== Probable ATP-dependent RNA helicase DDX58 (DDX58), Homo sapiens ==

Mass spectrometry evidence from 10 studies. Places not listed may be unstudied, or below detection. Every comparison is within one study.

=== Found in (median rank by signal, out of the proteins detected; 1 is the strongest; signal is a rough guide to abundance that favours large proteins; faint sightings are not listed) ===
  bone marrow mesenchymal stem cells  rank 2200 of 7100 (1 study)
  osteoblasts  rank 2200 of 7100 (1 study)
  giant cell tumor of bone cells  rank 2400 of 7000 (1 study)
  brain microvascular endothelial cells  rank 2300 of 4900 (3 studies, 2000 to 2600)
  NALM-6 cells  rank 3100 of 8100 (1 study)
  osteosarcoma cells  rank 3000 of 7100 (1 study)
  skin  rank 1900 of 2700 (1 study)
  K562 cells  rank 5200 of 8100 (1 study)

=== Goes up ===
  human CRL-1620 brain cancer cells; Plasmax vs DMEM culture medium: quantified only in Plasmax (n=3)
  human CRL-1620 brain cancer cells; Plasmax vs EMEM culture medium: quantified only in Plasmax (n=3)
  human iPSC-derived cardiomyocytes; day 60 vs day 5 of maturation, cTnC D65A mutant: quantified only in D65A day 60 flat (n=3)

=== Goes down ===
  pancreatic cells differentiated in vitro from human embryonic stem cell line HUES8; day 59 duct-like organoids vs day 13 pancreatic progenitors: 1.4-fold (n=3)
  human T-5H-FC#1 myxoid liposarcoma model cells transduced with lentiviral shRNA, grown as adherent monolayer cultures; GPX1 shRNA knockdown vs non-targeting control shRNA: 1.8-fold (n=3)